## SLC25A4 (ADP/ATP translocase 1) in Homo sapiens (entries 1 to 239 of 956)

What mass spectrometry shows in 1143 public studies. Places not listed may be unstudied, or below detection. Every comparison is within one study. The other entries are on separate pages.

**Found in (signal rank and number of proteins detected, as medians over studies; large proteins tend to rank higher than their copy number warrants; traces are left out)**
interventricular septum: no. 10 of 5400 (1 study)
myocardium: no. 9 of 2800 (1 study)
left ventricle: no. 13 of 5000 (5 studies, 3 to 31)
left ventricle myocardium: no. 11 of 2700 (3 studies, 7 to 160)
occipital artery: no. 14 of 4200 (1 study)
right ventricle myocardium: no. 12 of 2600 (1 study)
right atrial appendage: no. 17 of 3900 (1 study)
heart: no. 16 of 2800 (5 studies, 7 to 740)
temporal artery: no. 24 of 4200 (1 study)
left atrium: no. 29 of 5300 (1 study)
heart left ventricle: no. 24 of 3100 (5 studies, 10 to 31)
right atrium: no. 36 of 5200 (2 studies, 33 to 40)
lung fibroblasts on scaffold: no. 10 of 390 (1 study)
type 1 skeletal muscle fibers: no. 23 of 1900 (1 study)
cardiac organoids: no. 40 of 5000 (2 studies, 25 to 55)
SW1463 cells: no. 54 of 8600 (1 study)
soleus muscle: no. 46 of 4700 (2 studies, 42 to 49)
cultured adipocytes: no. 52 of 6000 (1 study)
pheochromocytoma cells: no. 41 of 3600 (1 study)
cardiac microtissue: no. 41 of 3300 (1 study)
type 2 skeletal muscle fibers: no. 34 of 1900 (1 study)
skeletal muscle fibers: no. 40 of 2200 (7 studies, 14 to 120)
perirhinal cortex: no. 61 of 4900 (1 study)
cerebellar cortex: no. 35 of 1500 (1 study)
parietal cortex: no. 58 of 3700 (1 study)
skeletal muscle: no. 46 of 2100 (17 studies, middle half 35 to 66)
occipital cortex: no. 66 of 3800 (1 study)
temporal cortex: no. 74 of 4800 (2 studies, 60 to 89)
CA1 region of hippocampus: no. 96 of 5300 (1 study)
KCNR cells: no. 120 of 8700 (1 study)
brain: no. 87 of 4300 (6 studies, 28 to 740)
muscle-tendon tissue: no. 75 of 3000 (1 study)
OV231 cells: no. 120 of 7200 (1 study)
PSN1 cells: no. 140 of 8900 (1 study)
entorhinal cortex: no. 110 of 4800 (1 study)
stem cell-derived cardiomyocyte aggregates: no. 100 of 4000 (1 study)
MAST109 cells: no. 170 of 8700 (1 study)
substantia nigra: no. 110 of 3200 (4 studies, 62 to 190)
thoracic aorta: no. 160 of 6800 (1 study)
Mast97 cells: no. 180 of 8700 (1 study)
SEM cells: no. 180 of 8100 (1 study)
iPSC-derived cardioids: no. 140 of 4600 (1 study)
LGG275 astrocytoma cells: no. 150 of 5300 (1 study)
temporal lobe: no. 130 of 3800 (1 study)
iPSC-derived cardiomyocytes: no. 140 of 4600 (8 studies, middle half 100 to 470)
retina: no. 160 of 4100 (2 studies, 59 to 260)
paraganglioma: no. 150 of 3500 (1 study)
medulla oblongata: no. 150 of 2900 (1 study)
left atrial appendage: no. 140 of 2200 (1 study)
adrenal medulla: no. 150 of 2400 (1 study)
differentiated neurons: no. 170 of 3200 (1 study)
pluripotent stem cells: no. 230 of 5600 (1 study)
BE(2)-C cells: no. 270 of 7400 (1 study)
A375R cells: no. 230 of 5600 (1 study)
craniopharyngioma: no. 200 of 3600 (1 study)
NCI-H660 cells: no. 340 of 9500 (1 study)
frontal cortex: no. 210 of 3500 (6 studies, 73 to 1500)
iPSC-derived skeletal muscle cells: no. 130 of 1200 (1 study)
cerebellum: no. 220 of 3500 (4 studies, 85 to 330)
fibroblasts (Homo sapiens with human cytomegalovirus): no. 330 of 6600 (1 study)
endothelial cells: no. 130 of 1000 (1 study)
iPSC-derived midbrain dopaminergic neurons: no. 350 of 6800 (2 studies, 270 to 430)
Merkel cell carcinoma xenograft tumor (Homo sapiens with Mus musculus): no. 440 of 11000 (1 study)
placenta: no. 220 of 2500 (1 study)
prostate tumor orthograft (Homo sapiens with Mus musculus): no. 240 of 3000 (1 study)
pancreatic β-like cell spheroids: no. 220 of 2400 (1 study)
cerebral cortex: no. 340 of 5500 (5 studies, 100 to 540)
fibroblasts (Homo sapiens with Human betaherpesvirus 5): no. 380 of 6900 (1 study)
anterior lens capsule: no. 340 of 5500 (1 study)
sensorimotor cortex: no. 260 of 3200 (1 study)
HepaRG cells: no. 220 of 2200 (3 studies, 150 to 600)
bile duct: no. 330 of 4600 (1 study)
THP-1 macrophages (Homo sapiens with Vaccinia virus): no. 420 of 7200 (1 study)
2-cell embryo: no. 380 of 6100 (1 study)
germinal vesicle oocytes: no. 390 of 6000 (1 study)
adrenal gland: no. 410 of 6300 (3 studies, 390 to 890)
middle temporal gyrus: no. 300 of 3200 (1 study)
brain parenchyma: no. 120 of 570 (1 study)
WaGa cells (Homo sapiens with Merkel cell polyomavirus): no. 350 of 4200 (1 study)
thyroid: no. 240 of 1900 (3 studies, 110 to 1300)
iPSC-derived macrophages: no. 400 of 5300 (3 studies, 350 to 2300)
glioma stem cells: no. 460 of 7000 (3 studies, 190 to 3100)
OV81.2 cells: no. 470 of 7200 (1 study)
endometrium: no. 350 of 4000 (1 study)
Purkinje cells: no. 330 of 3400 (1 study)
hippocampus: no. 360 of 4100 (4 studies, 120 to 850)
A2780 cells: no. 490 of 7300 (3 studies, 420 to 820)
urinary bladder: no. 390 of 4600 (1 study)
motor cortex: no. 320 of 3000 (1 study)
infrarenal aorta: no. 280 of 2300 (1 study)
differentiated neural progenitor cells: no. 470 of 5900 (1 study)
uterosacral ligament: no. 180 of 870 (1 study)
naive pluripotent stem cells: no. 410 of 4300 (1 study)
HMy2.C1R cells: no. 560 of 7700 (1 study)
induced neurons: no. 520 of 6400 (5 studies, 310 to 2900)
BJ fibroblasts: no. 320 of 2500 (1 study)
MKN45 cells: no. 320 of 2400 (1 study)
high-grade glioma: no. 450 of 4600 (1 study)
hippocampal graft (Homo sapiens with Mus musculus): no. 580 of 7600 (1 study)
diffuse intrinsic pontine glioma cells: no. 340 of 2600 (1 study)
blastocyst: no. 510 of 5800 (1 study)
amygdala: no. 280 of 1700 (1 study)
kidney cortex: no. 470 of 4600 (2 studies, 460 to 470)
kidney: no. 380 of 3000 (9 studies, middle half 220 to 1000)
iPSC-derived dopaminergic neurons: no. 650 of 8800 (1 study)
cholangiocytes: no. 600 of 7500 (1 study)
IMR-90 cells: no. 620 of 7500 (1 study)
iPSC-derived neurons: no. 540 of 5600 (4 studies, 190 to 1300)
anus: no. 370 of 2600 (1 study)
mitral valve: no. 400 of 3000 (1 study)
primary hepatocytes: no. 520 of 4900 (3 studies, 480 to 650)
white matter: no. 340 of 2000 (6 studies, 75 to 1300)
KURAMOCHI cells: no. 560 of 5100 (1 study)
kidney organoids: no. 520 of 4200 (1 study)
glomeruli: no. 500 of 4000 (2 studies, 320 to 690)
JHOC-5 cells: no. 670 of 6900 (2 studies, 170 to 1200)
prefrontal cortex: no. 580 of 5000 (2 studies, 200 to 960)
femoral artery: no. 500 of 3600 (1 study)
neural stem cells: no. 750 of 8400 (2 studies, 350 to 1200)
MKL-1 cells (Homo sapiens with Merkel cell polyomavirus): no. 520 of 3900 (1 study)
HFFF-TERT fibroblasts (Homo sapiens with Human betaherpesvirus 5): no. 700 of 7000 (2 studies, 460 to 930)
astrocytes (Homo sapiens with Human immunodeficiency virus 1 with Severe acute respiratory syndrome coronavirus 2): no. 620 of 5600 (1 study)
CHLA-266 cells: no. 440 of 2700 (1 study)
astrocytes (Homo sapiens with Severe acute respiratory syndrome coronavirus 2): no. 640 of 5600 (1 study)
iris: no. 460 of 2800 (1 study)
exocrine pancreas: no. 670 of 5800 (2 studies, 490 to 850)
ReN-derived astrocytes: no. 420 of 2300 (1 study)
skin tumor: no. 710 of 6500 (1 study)
NT2-D1 cells: no. 620 of 4800 (1 study)
appendix: no. 400 of 2000 (1 study)
PEO1 cells: no. 710 of 6300 (1 study)
HFFF-TERT fibroblasts (Homo sapiens with Vaccinia virus): no. 750 of 6900 (2 studies, 330 to 1200)
midbrain organoids: no. 600 of 4400 (2 studies, 290 to 910)
prostate cancer cells: no. 780 of 7100 (3 studies, 190 to 2200)
HFFF-TERT fibroblasts: no. 790 of 6900 (2 studies, 360 to 1200)
iPSC-derived cardiac cells: no. 790 of 6800 (1 study)
CaOV3 cells: no. 680 of 5000 (1 study)
glioblastoma tumor: no. 540 of 3100 (1 study)
iPSC-derived microglia: no. 680 of 5000 (2 studies, 550 to 810)
hepatocyte-like cells: no. 560 of 3300 (1 study)
glioblastoma: no. 590 of 3600 (7 studies, 390 to 3800)
HaCaT cells (Homo sapiens with Human alphaherpesvirus 1): no. 750 of 5800 (1 study)
AMO-1 cells: no. 720 of 5300 (1 study)
trigeminal ganglion: no. 480 of 2300 (1 study)
neural progenitor cells: no. 860 of 7300 (3 studies, 830 to 2300)
LNCaP cells: no. 640 of 4000 (7 studies, 280 to 1500)
OVSAHO cells: no. 710 of 5000 (1 study)
KM12 cells: no. 840 of 6700 (1 study)
HEK293A cells: no. 680 of 4400 (1 study)
brain organoids (Homo sapiens with Oropouche virus): no. 740 of 5200 (1 study)
IGROV1 cells: no. 740 of 5200 (1 study)
meninges: no. 540 of 2800 (2 studies, 150 to 940)
umbilical artery: no. 230 of 500 (1 study)
sperm: no. 710 of 4500 (6 studies, 360 to 1200)
Patu-T cells: no. 560 of 2800 (1 study)
iPSC-derived astrocytes: no. 880 of 6800 (4 studies, 160 to 1400)
HFFF-TERT fibroblasts (Homo sapiens with human cytomegalovirus): no. 810 of 5800 (1 study)
cortical plate: no. 540 of 2600 (1 study)
thyroid gland: no. 690 of 4100 (2 studies, 400 to 980)
Huh1 cells: no. 840 of 5900 (2 studies, 320 to 1400)
KBM-7 cells: no. 960 of 7500 (1 study)
carotid atherosclerotic plaque: no. 620 of 3000 (2 studies, 290 to 940)
glomerulus: no. 480 of 1800 (4 studies, 270 to 1200)
fibroblasts (Homo sapiens with Murine respirovirus): no. 960 of 7300 (1 study)
brain capillary: no. 220 of 390 (1 study)
premotor cortex: no. 690 of 3700 (1 study)
jejunal enterocytes: no. 900 of 6200 (1 study)
liver: no. 790 of 4700 (21 studies, middle half 590 to 1200)
NIH:OVCAR-3 cells: no. 820 of 4900 (1 study)
PeTa cells: no. 720 of 3700 (1 study)
prostate cancer organoids: no. 1000 of 7100 (1 study)
visceral adipose tissue: no. 570 of 2400 (2 studies, 180 to 970)
NUGC-4 cells: no. 570 of 2300 (1 study)
medulloblastoma: no. 1000 of 7700 (2 studies, 910 to 1200)
SW480 cells: no. 990 of 6900 (7 studies, 570 to 2500)
olfactory bulb: no. 630 of 2700 (1 study)
colon submucosa/wall: no. 660 of 3000 (1 study)
cortical organoids: no. 840 of 4800 (5 studies, 320 to 3100)
HCT-15 cells: no. 890 of 5400 (1 study)
RMG-1 cells: no. 620 of 2500 (1 study)
NCI-H1975 cells: no. 1100 of 7900 (1 study)
OVCAR-3 cells: no. 1100 of 8700 (2 studies, 440 to 1900)
patient-derived tumoroids: no. 1000 of 6600 (1 study)
293T cells (Homo sapiens with Severe acute respiratory syndrome coronavirus 2): no. 1100 of 7600 (1 study)
granulosa cells: no. 840 of 4600 (2 studies, 830 to 860)
hepatic stellate cells: no. 1000 of 6400 (1 study)
patient-derived glioblastoma cells: no. 800 of 4100 (1 study)
hepatocyte spheroids: no. 710 of 3200 (3 studies, 560 to 720)
glioblastoma stem cells: no. 680 of 2900 (2 studies, 540 to 830)
neuroepithelial stem cells: no. 720 of 3200 (1 study)
oocytes: no. 550 of 1900 (1 study)
BT-474 cells: no. 1100 of 7700 (2 studies, 710 to 1500)
KM12SM cells: no. 1000 of 6700 (1 study)
neurons: no. 970 of 5800 (1 study)
adipocytes: no. 780 of 3700 (2 studies, 57 to 1500)
SK-MEL-147 cells: no. 1100 of 8000 (1 study)
A673 cells: no. 990 of 5900 (2 studies, 470 to 1500)
OMM2.5 cells: no. 750 of 3400 (1 study)
dorsolateral prefrontal cortex: no. 690 of 2800 (1 study)
brain microvascular endothelial cells: no. 910 of 4900 (5 studies, 290 to 3300)
SU-DIPGXIII cells: no. 670 of 2600 (1 study)
mural thrombus: no. 550 of 1700 (1 study)
kidney tubules: no. 940 of 5000 (1 study)
liver spheroids: no. 830 of 3700 (2 studies, 660 to 1000)
HaCaT cells: no. 1200 of 7100 (4 studies, 410 to 3400)
cerebral organoids: no. 1100 of 6100 (7 studies, 550 to 2500)
hepatocytes: no. 820 of 3500 (7 studies, 550 to 1000)
cortical neurons: no. 640 of 2200 (1 study)
pancreatic islets: no. 960 of 4700 (3 studies, 330 to 2200)
SK-MEL-2 cells: no. 1100 of 6600 (1 study)
EA.hy926 cells: no. 1300 of 7900 (2 studies, 120 to 2400)
DAOY cells: no. 1100 of 5900 (2 studies, 420 to 1800)
bone marrow mesenchymal stromal cells: no. 1000 of 4800 (2 studies, 420 to 1600)
iPSC-derived cortical neurons: no. 1100 of 5500 (2 studies, 810 to 1300)
astrocytes: no. 930 of 4000 (3 studies, 840 to 2400)
HK-2 cells: no. 1000 of 4600 (2 studies, 480 to 1500)
A549 cells (Homo sapiens with Severe acute respiratory syndrome coronavirus 2): no. 1100 of 5200 (2 studies, 130 to 2000)
LUHMES cells: no. 1000 of 4700 (2 studies, 680 to 1300)
OVCAR-8 cells: no. 1100 of 6000 (1 study)
trophoblast stem cells: no. 980 of 4400 (1 study)
OMM2.3 cells: no. 860 of 3300 (1 study)
TT cells: no. 1400 of 8100 (1 study)
HMC3 cells: no. 1400 of 8100 (2 studies, 640 to 2100)
SW620 cells: no. 1200 of 6700 (4 studies, 1100 to 1900)
MCF10A cells: no. 1300 of 6800 (6 studies, 210 to 2500)
myotubes: no. 930 of 3700 (2 studies, 920 to 940)
testis: no. 1200 of 5700 (1 study)
HEK293T cells (Homo sapiens with Severe acute respiratory syndrome coronavirus 2): no. 1100 of 5200 (1 study)
HEK293 Flp-In cells: no. 1400 of 8400 (1 study)
K029A cells: no. 1300 of 6600 (1 study)
bone marrow plasma cells: no. 1100 of 4900 (2 studies, 640 to 1500)
Ishikawa cells: no. 1100 of 5400 (2 studies, 770 to 1500)
skin: no. 1100 of 4700 (5 studies, 940 to 1500)
H1299 cells: no. 1300 of 7300 (3 studies, 740 to 1400)
MNT-1 cells: no. 1200 of 5800 (2 studies, 180 to 2200)
tubulointerstitium: no. 570 of 1300 (1 study)
THP-1 macrophages: no. 1200 of 5600 (3 studies, 520 to 3300)
HepG2 cells: no. 1200 of 6000 (20 studies, middle half 850 to 1600)
colorectal cancer organoids: no. 1300 of 6200 (3 studies, 760 to 3400)